**CELE_F49C12.7 – CHK kinase-like domain-containing protein in Caenorhabditis elegans**

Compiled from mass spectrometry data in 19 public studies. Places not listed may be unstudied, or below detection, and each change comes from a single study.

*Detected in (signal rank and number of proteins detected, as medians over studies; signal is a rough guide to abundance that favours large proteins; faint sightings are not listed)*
- intestine — no. 1200 of 2100 (1 study)
- larva — no. 1700 of 3300 (1 study)
- whole animal — no. 2100 of 5200 (2 studies, 1800 to 2400)
- dauer larva — no. 1700 of 3100 (1 study)
- whole organism — no. 2000 of 4100 (6 studies, 1700 to 2600)
- young adult — no. 2300 of 5200 (2 studies, 2300 to 2400)
- whole body — no. 2400 of 4900 (4 studies, 680 to 3500)

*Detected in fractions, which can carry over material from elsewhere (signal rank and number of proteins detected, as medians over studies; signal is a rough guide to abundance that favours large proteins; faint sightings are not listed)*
- whole-animal lysate, soluble fraction — no. 650 of 4000 (1 study)
- whole-animal lysate, insoluble fraction — no. 800 of 2700 (1 study)
- whole animal, insoluble fraction — no. 980 of 3900 (1 study)

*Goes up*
- added Sip1 vs no added chaperone, in insoluble fraction of lysate from non-synchronized hsp-17 deletion Caenorhabditis elegans heated at 37 °C: 4.1× (n=4)
- Pseudomonas aeruginosa PA14 infection vs E. coli OP50 in wild-type worms, in whole adult Caenorhabditis elegans wild-type N2 worms: 9× (n=5)
- cisplatin (300 ug/ml, 6 h) vs untreated, in 1-day-old adult Caenorhabditis elegans wild-type worms: 1.3× (n=4)

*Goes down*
- day 6 vs day 0, wild type, in insoluble protein aggregates from Caenorhabditis elegans: 4.7× (n=3)
- day 15 vs day 1 of adulthood, wild type, in whole adult C. elegans worms: 4× (n=4)
- ncl-1 RNAi vs control RNAi at adult day 12, in whole adult Caenorhabditis elegans worms fed E. coli HT115: 2.3× (n=5)
- 200 µg/mL silica nanoparticles vs water mock control, in whole 4-day-old adult Caenorhabditis elegans EG1285 unc-47p::GFP GABAergic reporter worms: 1.7× (n=6)

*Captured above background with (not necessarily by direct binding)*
- Sip1 pull-down vs pre-immune serum control, at 37 °C, in antiserum co-immunoprecipitations from lysate of mixed-stage Caenorhabditis elegans worms: 3.3× (n=3)
- Hsp16.2 pull-down vs pre-immune serum control, at 37 °C, in antiserum co-immunoprecipitations from lysate of mixed-stage Caenorhabditis elegans worms: 3.9× (n=3)